## RPL27AB (Large ribosomal subunit protein uL15y) in Arabidopsis thaliana [Q9LR33]

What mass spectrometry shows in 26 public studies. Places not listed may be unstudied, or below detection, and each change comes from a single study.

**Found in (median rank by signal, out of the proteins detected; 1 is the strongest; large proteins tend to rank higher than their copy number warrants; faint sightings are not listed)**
* cultured cells [no. 140 of 2800 (1 study)]
* whole plant [no. 250 of 4900 (3 studies, 150 to 2900)]
* seedling [no. 550 of 4700 (7 studies, 150 to 2400)]
* seed [no. 790 of 7800 (1 study)]
* root [no. 1000 of 6200 (4 studies, 150 to 1200)]
* seedling (Arabidopsis thaliana with Actinacidiphila bryophytorum) [no. 620 of 2400 (1 study)]
* leaf [no. 830 of 3500 (4 studies, 120 to 1300)]
* seedling (Arabidopsis thaliana with Actinacidiphila cocklensis) [no. 840 of 2400 (1 study)]
* shoot [no. 1300 of 4100 (2 studies, 280 to 2400)]
* leaf epidermis (Arabidopsis thaliana with Fusarium graminearum) [no. 2000 of 3600 (1 study)]
* leaf epidermis [no. 2400 of 3700 (1 study)]

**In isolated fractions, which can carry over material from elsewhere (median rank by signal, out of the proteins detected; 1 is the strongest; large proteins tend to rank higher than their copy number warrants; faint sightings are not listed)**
* cell suspension culture, soluble fraction [no. 230 of 6000 (1 study)]
* leaf, membranes [no. 240 of 2600 (1 study)]
* cultured cells, clathrin-coated vesicles [no. 280 of 3400 (1 study)]
* inflorescence, nuclei-enriched extract [no. 280 of 3200 (1 study)]

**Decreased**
* 150 mM NaCl for 2 days vs untreated, in Col-0 [seedlings of Arabidopsis thaliana Col-0]: 3.2x (n=3)

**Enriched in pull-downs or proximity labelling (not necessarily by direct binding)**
* RPL18 pull-down vs Col-0 control [immunoprecipitates from mitochondria-enriched fractions of Arabidopsis thaliana seedlings]: quantified only in RPL18 IP (n=2)